Os03g0843300 protein (LOC_Os03g62620) in Oryza sativa

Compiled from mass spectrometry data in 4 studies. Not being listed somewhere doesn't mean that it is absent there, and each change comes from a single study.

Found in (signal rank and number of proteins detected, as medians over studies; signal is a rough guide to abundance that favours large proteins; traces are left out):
* shoot: #530 of 4300 (1 study)
* shoot (Oryza sativa with Rhizoctonia solani): #540 of 4300 (1 study)
* leaf (Oryza sativa with Magnaporthe oryzae): #800 of 2300 (1 study)
* leaf: #1300 of 4500 (2 studies, 1000 to 1600)
* anther: #1200 of 2000 (1 study)

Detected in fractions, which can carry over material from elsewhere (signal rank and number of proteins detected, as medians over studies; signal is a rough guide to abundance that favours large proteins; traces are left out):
* shoot, extracellular vesicles (Oryza sativa with Rhizoctonia solani): #320 of 3300 (1 study)
* shoot, extracellular vesicles: #410 of 3900 (1 study)